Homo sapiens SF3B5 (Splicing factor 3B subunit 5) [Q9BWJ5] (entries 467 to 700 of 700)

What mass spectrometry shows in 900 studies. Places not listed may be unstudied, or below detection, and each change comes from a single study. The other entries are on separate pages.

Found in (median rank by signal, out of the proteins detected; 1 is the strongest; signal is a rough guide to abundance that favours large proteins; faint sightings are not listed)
  Huh7 cells (Homo sapiens with Severe acute respiratory syndrome coronavirus 2) [rank 2500 of 4200 (1 study)]
  induced neurons [rank 3400 of 7600 (3 studies, 1900 to 4100)]
  BT-549 cells [rank 2900 of 5400 (2 studies, 1800 to 3900)]
  HFFF-TERT fibroblasts (Homo sapiens with human cytomegalovirus) [rank 3300 of 7300 (1 study)]
  CD4+ CAR-T cells [rank 2800 of 5100 (1 study)]
  MCF7 and T47D cells [rank 3300 of 7400 (1 study)]
  HepAD38 cells [rank 2600 of 4400 (1 study)]
  aortic valve [rank 2400 of 3800 (1 study)]
  LS1034 cells [rank 3500 of 7900 (1 study)]
  glioblastoma stem cells [rank 2300 of 3400 (1 study)]
  myoblasts (Homo sapiens with Zika virus) [rank 2200 of 3300 (1 study)]
  craniopharyngioma [rank 2400 of 3600 (1 study)]
  tumor pericytes [rank 2900 of 5600 (1 study)]
  hepatocyte spheroids [rank 2400 of 3700 (1 study)]
  Calu-3 cells (Homo sapiens with Severe acute respiratory syndrome coronavirus 2) [rank 3400 of 7400 (4 studies, 2300 to 3800)]
  VCaP cells [rank 3200 of 6300 (2 studies, 2500 to 3800)]
  diffuse intrinsic pontine glioma cells [rank 2500 of 3800 (1 study)]
  interventricular septum [rank 2900 of 5400 (1 study)]
  AC16 cells [rank 3200 of 6500 (2 studies, 2400 to 4000)]
  OECM-1 cells [rank 3300 of 6700 (1 study)]
  right atrial appendage [rank 2500 of 3900 (1 study)]
  colon mucosa [rank 2700 of 4600 (2 studies, 2600 to 2900)]
  colorectal adenoma [rank 2900 of 5200 (2 studies, 2600 to 3200)]
  lung tumor [rank 2400 of 3500 (3 studies, 1600 to 3500)]
  ES-2 cells [rank 2800 of 4800 (1 study)]
  Ewing sarcoma xenograft tumors (Homo sapiens with Mus musculus) [rank 3000 of 5600 (1 study)]
  synovial fibroblasts [rank 3100 of 6000 (1 study)]
  KBM-7 cells [rank 3500 of 7500 (1 study)]
  stem cell-derived cerebral organoids [rank 3100 of 5600 (1 study)]
  cerebellum [rank 2500 of 3800 (1 study)]
  GP2d cells [rank 3200 of 6200 (1 study)]
  SW1463 cells [rank 3800 of 8600 (1 study)]
  brain microvascular endothelial cells [rank 3000 of 5300 (3 studies, 2100 to 3400)]
  bone marrow mesenchymal stromal cells [rank 3100 of 5800 (1 study)]
  choroid plexus organoids [rank 3300 of 6300 (1 study)]
  D283 Med cells [rank 4100 of 9600 (1 study)]
  IGROV1 cells [rank 3000 of 5200 (1 study)]
  Calu-3 cells [rank 3600 of 7400 (2 studies, 3400 to 3800)]
  Panc 10.05 cells [rank 3100 of 5500 (1 study)]
  GSC456 glioblastoma stem cells [rank 3500 of 7000 (1 study)]
  ovarian clear cell carcinoma cells [rank 3300 of 6100 (1 study)]
  iPSC-derived macrophages [rank 3400 of 6400 (2 studies, 2200 to 4600)]
  meibomian gland carcinoma cells [rank 2600 of 3800 (1 study)]
  iPSC-derived neural cells [rank 3900 of 8300 (1 study)]
  HFF-1 cells (Homo sapiens with Human betaherpesvirus 5) [rank 3000 of 5100 (1 study)]
  metastatic pancreatic ductal adenocarcinoma tumor [rank 3600 of 7000 (1 study)]
  iPSC-derived dopaminergic neurons [rank 4000 of 8800 (1 study)]
  ARPE-19 cells [rank 3900 of 8300 (1 study)]
  Caco-2 cells (Homo sapiens with Severe acute respiratory syndrome coronavirus 2) [rank 3100 of 5100 (4 studies, 2300 to 3500)]
  KURAMOCHI cells [rank 3100 of 5100 (1 study)]
  HFFF-TERT fibroblasts (Homo sapiens with Human betaherpesvirus 5) [rank 3600 of 7000 (2 studies, 2600 to 4700)]
  iPSC-derived cardiomyocyte differentiation culture [rank 2900 of 4400 (1 study)]
  liver [rank 3100 of 4900 (8 studies, middle half 2800 to 3600)]
  KM12L4a cells [rank 3300 of 5600 (1 study)]
  HEK293A cells [rank 2900 of 4400 (1 study)]
  MRC-5 cells (Homo sapiens with Simian adenovirus Y25 with Severe acute respiratory syndrome coronavirus 2) [rank 3400 of 5900 (1 study)]
  proximal tubular epithelial cells [rank 3600 of 6400 (1 study)]
  pericytes (Homo sapiens with Human immunodeficiency virus 1 with Severe acute respiratory syndrome coronavirus 2) [rank 3600 of 6500 (1 study)]
  pericytes (Homo sapiens with Severe acute respiratory syndrome coronavirus 2) [rank 3600 of 6500 (1 study)]
  left ventricle [rank 3400 of 5600 (2 studies, 3300 to 3500)]
  HFFF-TERT fibroblasts (Homo sapiens with Vaccinia virus) [rank 3800 of 6900 (2 studies, 3400 to 4200)]
  MDA-MB-468 cells [rank 3400 of 5600 (5 studies, 1100 to 3900)]
  KM12SM cells [rank 3700 of 6700 (1 study)]
  fibroblasts (Homo sapiens with human cytomegalovirus) [rank 3700 of 6600 (1 study)]
  EGI-1 cells [rank 3500 of 5800 (1 study)]
  left atrium [rank 3300 of 5300 (1 study)]
  right atrium [rank 3400 of 5200 (2 studies, 3100 to 3600)]
  iPSC-derived astrocytes [rank 3600 of 6100 (2 studies, 2700 to 4500)]
  MDA-MB-231-LM2 cells [rank 3500 of 5600 (1 study)]
  Hs 578T cells [rank 3600 of 5800 (1 study)]
  myocardium [rank 3600 of 6000 (1 study)]
  cultured breast cell line [rank 3900 of 6900 (1 study)]
  MRC-5 cells [rank 3600 of 5900 (1 study)]
  HFFF-TERT fibroblasts [rank 3900 of 6900 (2 studies, 3500 to 4400)]
  NALM-6 cells [rank 4300 of 8100 (1 study)]
  KM12C cells [rank 3900 of 6800 (1 study)]
  luminal progenitor cells [rank 3700 of 5800 (1 study)]
  NCI-H292 cells [rank 3800 of 6000 (1 study)]
  KYSE-270 cells [rank 4400 of 8300 (1 study)]
  brain [rank 3900 of 6300 (1 study)]
  HCCLM3 cells [rank 3800 of 5800 (1 study)]
  kidney cortex [rank 3900 of 6200 (1 study)]
  pericytes [rank 4000 of 6500 (1 study)]
  HFFF2 cells (Homo sapiens with Human betaherpesvirus 5) [rank 4100 of 6800 (1 study)]
  iPSC-derived microglia [rank 4100 of 6700 (2 studies, 3600 to 4700)]
  kidney tubular epithelial cells [rank 4900 of 9200 (1 study)]
  breast [rank 4400 of 7300 (1 study)]
  NCI-H1568 cells [rank 4400 of 7200 (1 study)]
  CD8+ CAR-T cells [rank 4100 of 6400 (1 study)]
  HFFF2 cells [rank 4300 of 6700 (1 study)]
  SU.86.86 cells [rank 4700 of 7900 (1 study)]
  RC-K8 cells [rank 4700 of 7800 (1 study)]
  retinal pigment epithelium [rank 4600 of 7100 (1 study)]
  JHOC-5 cells [rank 4500 of 6900 (2 studies, 3200 to 5800)]
  tumor [rank 4300 of 6200 (1 study)]
  OCI-Ly1 cells [rank 4900 of 7900 (1 study)]
  LNCaP AI cells [rank 4500 of 6700 (1 study)]
  glioma stem cells [rank 5100 of 8500 (2 studies, 3500 to 6700)]
  JJN-3 cells [rank 5300 of 8400 (1 study)]
  prefrontal cortex [rank 5400 of 8500 (1 study)]
  NCI-H929 cells [rank 5700 of 8500 (1 study)]
  embryoid bodies [rank 6100 of 9000 (1 study)]
  Mast97 cells [rank 6100 of 8700 (1 study)]
  KCNR cells [rank 6100 of 8700 (1 study)]
  MAST109 cells [rank 6100 of 8700 (1 study)]

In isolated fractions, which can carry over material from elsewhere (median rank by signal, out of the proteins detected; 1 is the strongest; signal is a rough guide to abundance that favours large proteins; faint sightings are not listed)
  coronary artery endothelial cells, nucleus [rank 120 of 1200 (1 study)]
  HEK293 cells, Sarkosyl-soluble fraction [rank 210 of 3300 (1 study)]
  BLaER1 cells, chromatin [rank 460 of 4800 (1 study)]
  NGP cells, plasma membrane [rank 570 of 5500 (1 study)]
  MDA-MB-231 cells, nucleus [rank 540 of 4600 (1 study)]
  KBM-7 cells, chromatin [rank 560 of 3200 (1 study)]
  MDS-L cells, nucleus [rank 480 of 2400 (1 study)]
  HD-MB03 cells, nucleus [rank 510 of 2200 (1 study)]
  A549 cells, nucleus [rank 440 of 1500 (1 study)]
  U2OS cells, nucleus [rank 450 of 1600 (1 study)]
  HAP1 cells, nucleus [rank 570 of 2400 (1 study)]
  myeloma plasma cells, cell surface [rank 550 of 2000 (1 study)]
  IMR-90 cells, insoluble fraction [rank 1100 of 7300 (1 study)]
  U2OS cells, chromatin [rank 770 of 3600 (2 studies, 660 to 880)]
  HEK293 cells, nucleoplasm [rank 830 of 3700 (2 studies, 590 to 1100)]
  NLF cells, plasma membrane [rank 970 of 4300 (1 study)]
  BxPC-3 cells, culture medium [rank 750 of 2600 (1 study)]
  iPSC-derived motor neurons, synaptosomes [rank 890 of 3300 (1 study)]
  U2OS cells, microtubule-enriched residue [rank 840 of 2800 (1 study)]
  HCT116 cells, nucleus [rank 970 of 3500 (1 study)]
  SW480 cells, culture medium [rank 1200 of 5100 (1 study)]
  16HBE14o- cells, microvesicles [rank 1100 of 3800 (1 study)]
  IMR-5 cells, plasma membrane [rank 1300 of 4500 (1 study)]
  IMR-90 cells, soluble fraction [rank 1600 of 7100 (1 study)]
  neuroblastoma xenograft, plasma membrane [rank 1300 of 4500 (1 study)]
  iPSC-derived cardiac fibroblast matrix, decellularized extracellular matrix [rank 1700 of 5700 (1 study)]

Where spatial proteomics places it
  nucleus [U2OS cells, NCI-H1568 cells, NCI-H1975 cells, NCI-H2009 cells, NCI-H727 cells, HEK293 cells, SGBS preadipocytes, THP-1 cells, iNeurons, HCT116 cells, CFBE41o- cells]

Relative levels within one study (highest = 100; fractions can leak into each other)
  RPMI-7951 cells 100, A375 cells 76, G-361 cells 61, SK-MEL-1 cells 56, down to SK-MEL-3 cells 43
  KYSE-270 cells 100, SU.86.86 cells 72, COR-L24 cells 39, TT cells 38
  pelvis 100, skull 68, vertebra 41
  Huh7 cells 100, Hep3B cells 94, PH5CH hepatocytes 91, SNU-182 cells 87, down to PLC/PRF/5 cells 30
  MCF7 cells 100, A431 cells 82, NCI-H2030 cells 80, SK-MEL-147 cells 78, down to SK-MEL-2 cells 40
  MIA PaCa-2 cells 100, HPAC cells 89, AsPC-1 cells 76, PANC-1 cells 68, down to Panc 10.05 cells 48
  Huh7 cells 100, Hep3B cells 93, PH5CH cells 90, SNU-182 cells 87, down to PLC/PRF/5 cells 30
  fractions of neural stem cells: nucleus 100, cytosol 47, whole 33

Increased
  human A673 Ewing sarcoma cells; 3D culture vs 2D adherent culture, control shGFP cells: 1.5-fold (n=3)
  human CRL-1620 brain cancer cells; Plasmax vs DMEM culture medium: 2.1-fold (n=3)
  laser-microdissected epithelial cells from human fallopian tube lesions and high-grade serous carcinoma; invasive carcinoma vs FOXJ1-negative epithelium: 1.6-fold (n=6)
  frontal cortex tissue homogenates from human donors; Alzheimer's disease (Braak 4-6) vs non-demented controls (Braak 0-3): 1.6-fold (n=30)
  frontal cortex tissue homogenates from human donors; cerebral amyloid angiopathy vs non-demented controls (Braak 0-3): 1.8-fold (n=5)
  human FreeStyle 293-F (HEK293) suspension cells; AAV5 triple transfection (72 h) vs mock transfection: 1.6-fold (n=3)
  human HEK293T cells; cPDS vs untreated: 2.1-fold (n=5)
  human HEK293T cells; NDUFS2 knockout vs wild type: 1.8-fold (n=3)
  human HFFF-TERT telomerase-immortalised foreskin fibroblasts; MVA infection (18 h) vs mock-infected: 1.4-fold (n=2)
  proliferative early-passage human IMR90 lung fibroblasts; Inflachromene (5 days) vs untreated: 1.6-fold (n=3)
  day-12 induced neurons derived from human H9 embryonic stem cells; FAM134A/C double knockout vs wild type: 1.3-fold (n=3)
  day-12 induced neurons derived from human H9 embryonic stem cells; FAM134A/B/C triple knockout vs wild type: 1.4-fold (n=3)
  day-12 induced neurons derived from human H9 embryonic stem cells; FAM134A/B/C, TEX264 and CCPG1 quintuple knockout vs wild type: 2.1-fold (n=3)
  day-12 induced neurons derived from human H9 embryonic stem cells; CCPG1 loss added to FAM134A/B/C and TEX264 quadruple knockout (quintuple vs quadruple knockout): 2-fold (n=3)
  human induced pluripotent stem cells 201B7 vs human dermal fibroblasts HDF1388 in culture; iPSC 201B7 vs parental dermal fibroblasts: 2.1-fold (n=3)
  small extracellular vesicles from the supernatant of human iPSC-derived astrocytes; JC polyomavirus infection (day 14) vs mock infection: 2.2-fold (n=4)
  small extracellular vesicles from the supernatant of human iPSC-derived astrocytes; JC polyomavirus infection (day 21) vs mock infection: 2.6-fold (n=4)
  human induced pluripotent stem cells differentiated into keratinocytes in culture; passage 0 vs day 17 of differentiation: 2.2-fold (n=5)
  human K029A melanoma cells; chronic BRAF-inhibitor resistant vs parental, both DMSO-treated: 1.6-fold (n=3)
  human KM-12 colorectal cancer cells; 100 nM CG-428 (2 h) vs DMSO: 1.6-fold (n=3)
  liver tissue from patients with hepatocellular carcinoma; hepatocellular carcinoma tumor vs adjacent non-tumor tissue: 1.7-fold (n=124)
  mitochondria isolated from COX4I1-knockout human MOLM-13 leukemia cells; wild-type COX4I1 cDNA vs empty vector: 1.5-fold (n=3)
  human OMM2.5 uveal melanoma cells expressing Cas9 with a doxycycline-inducible CDS2 sgRNA; doxycycline-induced CDS2 knockout vs DMSO vehicle: 1.4-fold (n=3)
  human PaTu-8902 pancreatic cancer cells; 5 uM brequinar (7 days) vs DMSO: 1.7-fold (n=3)
  full-thickness skin biopsies from leg wounds of healthy older adults; 2 days after wounding vs 1 day after wounding: 1.3-fold (n=14)
  chromatin fraction of human U2OS cells; H2O2 (60 min) vs untreated: 1.7-fold (n=4)

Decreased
  human cerebral organoids derived from stem cells; day 120 vs day 0 of differentiation: 1.4-fold (n=4)
  10-week cortical organoids differentiated from human induced pluripotent stem cells vs human induced pluripotent stem cells (UCLiOO017-A-1 line); cortical organoids (IDMA medium) vs undifferentiated iPSCs: 1.8-fold (n=3)
  10-week cortical organoids differentiated from human induced pluripotent stem cells vs human induced pluripotent stem cells (UCLiOO017-A-1 line); cortical organoids (BrainPhys medium) vs undifferentiated iPSCs: 4-fold (n=3)
  human neural stem cells differentiated in culture for 14 days vs human neural stem cells in culture; 14 days of differentiation (PBS) vs undifferentiated: 1.6-fold (n=3)
  patient-derived GNS166 glioma stem cells cultured as adherent neural stem cell cultures; 5 µM FRB44 vs untreated: 1.6-fold (n=4)
  human HEK293T cells; NDUFB10 knockout vs wild type: 1.8-fold (n=3)
  human HEK293T cells; MG132 vs DMSO in complete medium: 1.8-fold (n=4)
  human HepG2 cells; simvastatin (25 µM, 48 h) vs vehicle control: 3.5-fold (n=3, technical repeats)
  NP-40-soluble fraction of human IMR90 lung fibroblasts; replicative senescent vs proliferative: 1.8-fold (n=4)
  NP-40-soluble fraction of human IMR90 lung fibroblasts; replicative senescent vs proliferative, both ATP-supplemented: 2.1-fold (n=4)
  human hiPSC-derived Ngn2-induced neurons vs human hiPSCs; Ngn2-induced neurons (18 days) vs hiPSCs: 2.2-fold (n=2)
  H9 human embryonic stem cells differentiating into induced neurons by NGN2 induction; day 8 vs day 0 of neuronal differentiation: 1.3-fold (n=2)
  human iPSC-derived NGN2-induced glial-free excitatory neurons (igNeurons) differentiated from iPSCs; day 15 vs day 9 of differentiation: 2.1-fold (n=3)
  human iPSC-derived NGN2-induced glial-free excitatory neurons (igNeurons) differentiated from iPSCs; day 40 neurons vs undifferentiated iPSCs: 4.1-fold (n=3)
  human iPSC-derived cells carrying doxycycline-inducible NGN2, cultured feeder-free; day 7 of neuronal induction vs undifferentiated iPSCs: 2.4-fold (n=3)
  human iPSC-derived cells carrying doxycycline-inducible NGN2, cultured feeder-free; day 14 of neuronal induction vs undifferentiated iPSCs: 2.5-fold (n=3)
  human iPSC-derived cardiomyocytes; day 60 vs day 5 of maturation, cTnC D65A mutant: quantified only in D65A day 5 (n=3)
  human induced pluripotent stem cells differentiated into keratinocytes in culture; day 17 of differentiation vs day 0: 2.2-fold (n=5)
  human KOLF2.1J iPSCs differentiated into neurons in culture; day 7 of neuronal differentiation vs undifferentiated iPSCs: 2.3-fold (n=5)
  human KOLF2.1J iPSCs differentiated into neurons in culture; day 10 of neuronal differentiation vs undifferentiated iPSCs: 2.2-fold (n=5)
  human KOLF2.1J iPSCs differentiated into neurons in culture; day 14 of neuronal differentiation vs undifferentiated iPSCs: 3.3-fold (n=5)
  human KOLF2.1J iPSCs differentiated into neurons in culture; day 21 of neuronal differentiation vs undifferentiated iPSCs: 2.8-fold (n=5)
  human Ff-I01 iPSCs differentiated into hepatocyte-like cells in 2D culture; day 13 of differentiation vs day 0 iPSCs: 1.3-fold (n=3)
  human jejunal enteroids derived from adult stem cells; apical-out suspension culture vs Matrigel culture, both in differentiation medium for 6 days: 1.9-fold (n=4)
  human MCF7 breast cancer cells; CDS2 knockout vs control sgRNA: 1.7-fold (n=4)
  human MDA-MB-231 breast cancer cells; palbociclib (7 days) vs DMSO, in serum-containing medium: 1.9-fold (n=2)
  human MDA-MB-231 breast cancer cells; palbociclib (7 days) vs DMSO, serum-free medium for the last 24 h: 1.7-fold (n=3)
  serum-free culture medium of human MDA-MB-231 breast cancer cells; palbociclib (7 days) vs DMSO: 1.5-fold (n=3)
  human MDA-MB-231 breast cancer cells vs human MCF-10A breast epithelial cells; MDA-MB-231 triple-negative breast cancer cells vs non-tumorigenic MCF-10A cells: 1.7-fold (n=9)
  human OE33 oesophageal adenocarcinoma cells; radioresistant OE33R vs parental radiosensitive OE33P: 1.5-fold (n=4)
  human PaTu-8902 pancreatic cancer cells; 5 uM brequinar (24 h) vs DMSO: 1.6-fold (n=3)
  human PC3 prostate cancer cells vs human RWPE-1 benign prostate epithelial cells; PC3 prostate cancer cells vs benign RWPE-1 cells, both in MEM: 1.6-fold (n=3)
  human ReNcell neural stem cells differentiated into neurons; day 18 vs day 0 of neuronal induction, 2D culture: 2.2-fold (n=2)
  human ReNcell neural stem cells differentiated into neurons; day 18 vs day 0 of neuronal induction, 3D culture: 2.4-fold (n=2)
  human SH-SY5Y neuroblastoma cells; heterozygous USP7 knockout vs wild type, differentiated: 3-fold (n=3)
  human SH-SY5Y neuroblastoma cells infected with Trypanosoma cruzi; ST8Sia2 siRNA silencing vs transfection reagent alone, both infected with T. cruzi: 1.9-fold (n=3)

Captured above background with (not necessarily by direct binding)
  immunoprecipitates from cultured human cells carrying a control Renilla sgRNA; DHX15 pull-down vs control IgG: 44-fold (n=3)
  streptavidin pull-downs of biotinylated proteins from fixed human cultured cells; XIST RNA FISH+ labeling vs control: quantified only in XIST FISH+ (n=3)
  chromatin immunoprecipitates from doxycycline-induced human H9-TCF7L1 embryonic stem cells; anti-FLAG (FLAG-TCF7L1) pull-down vs IgG control: 6.3-fold (n=3)
  anti-GFP pull-downs from human HCT116 cells; UTP4-GFP pull-down vs control: 4.3-fold (n=3)
  streptavidin pull-downs of biotinylated proteins from human HEK293 Flp-In T-REx cells expressing FLAG-TurboID constructs; full-length RNPS1-TurboID vs NLS-TurboID control: quantified only in RNPS1 full-length (n=4)
  streptavidin pull-downs of biotinylated proteins from human HEK293 Flp-In T-REx cells expressing FLAG-TurboID constructs; RNPS1 RRM-TurboID vs NLS-TurboID control: quantified only in RNPS1 RRM (n=4)
  anti-GFP pull-downs from human HEK293-derived cells; TTC33-EGFP pull-down vs non-tagged control: quantified only in TTC33-EGFP (n=3)
  pull-downs from human HEK293 cells; MBP-TTC33 pull-down vs empty-vector control: 78-fold (n=2)
  Strep-Tactin pull-downs from human HEK293T cell lysate; H1.2 pull-down vs empty beads: 9.5-fold (n=3)
  Strep-tag pull-downs from human HEK293T cell lysate with recombinant H1.2 bait vs Strep-tag pull-downs from human HEK293T cell lysate with no bait protein; H1.2 pull-down vs beads only: 79-fold (n=3)
  immunoprecipitates from human HEK293T cells; anti-GFP vs anti-IgG pull-down, cells expressing mRFP-Q74 and GFP-SPP: quantified only in anti-GFP, Q74+SPP (n=3)
  streptavidin pull-downs of biotinylated proteins from human HMC-1.2 mast cell leukemia cells expressing IRE1β-TurboID vs streptavidin pull-downs of biotinylated proteins from human HMC-1.2 mast cell leukemia cells expressing V5-TurboID; IRE1β-TurboID vs V5-TurboID control, both with DMSO: quantified only in IRE1b DMSO (n=3)
  streptavidin bead pull-downs from lysate of human INA-6 myeloma cells; probe BG135 pull-down vs control beads: 7.5-fold (n=3)
  immunoprecipitates from human induced pluripotent stem cells; anti-FUS IP vs anti-Flag control IP, wild-type, RNase-treated lysate: quantified only in WT RNase FUS IP (n=3)
  immunoprecipitates from human induced pluripotent stem cells; anti-FUS IP vs anti-Flag control IP, wild-type, arsenite-stressed: quantified only in WT arsenite FUS IP (n=3)
  immunoprecipitates from human JJN3 myeloma cells; anti-DCAF1 pull-down vs IgG pull-down, VPR08 (300)-treated cells: 2.7-fold (n=3)
  RIME pull-downs from human LNCaP prostate cancer cells; ARNTL pull-down vs IgG, cells in FBS: 2.1-fold (n=4)
  RIME pull-downs from human LNCaP prostate cancer cells; ARNTL pull-down vs IgG, cells treated with enzalutamide for 48 h: 2.6-fold (n=4)
  RIME pull-downs from human MCF-7 cells; TRIM24 pull-down vs IgG: 2.5-fold (n=4)
  nuclear extract pull-downs from human MV4-11 cells expressing doxycycline-induced Menin-GFP; Menin-GFP pull-down vs control agarose beads, VTP-50469 treated cells: quantified only in VTP Menin-GFP (n=3)
  immunoprecipitates from human U2OS cells; MCL1 pull-down vs control IgG, in control siRNA cells: 2.7-fold (n=3)
  immunoprecipitates from human U2OS cells; MCL1 pull-down vs control IgG, in HUWE1 siRNA cells: 4.4-fold (n=3)

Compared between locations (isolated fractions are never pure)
  Homo sapiens CD4+ T cells; nucleus vs cytosol, resting cells: 5.4-fold higher (n=3)
  Homo sapiens cultured cells; nucleus vs cytoplasm in mock-infected cells: 7.6-fold higher (n=4)
  Homo sapiens; embryonic stem cells vs foreskin fibroblasts: 1.7-fold higher (n=3)
  Homo sapiens; foreskin fibroblasts vs HS980 embryonic stem cells: 1.5-fold lower (n=3)
  Homo sapiens; HCT116 vs HCT15 cells, both with BSA vehicle: 1.6-fold higher (n=6)
  Homo sapiens; HepG2 cells vs PH5CH hepatocytes: 1.9-fold lower (n=3)
  Homo sapiens; low-density vs normal-density neutrophils, both from G-CSF-treated donors: 3-fold higher (n=6)
  human neural stem cells; nucleus vs whole cell input: 2.9-fold higher (n=4)
  human neural stem cells; nucleus vs cytosol: 2.1-fold higher (n=4)
  Homo sapiens; hSYN1::dTomato+ neurons vs SOX2::EGFP+ progenitors at day 40: 1.3-fold lower (n=3)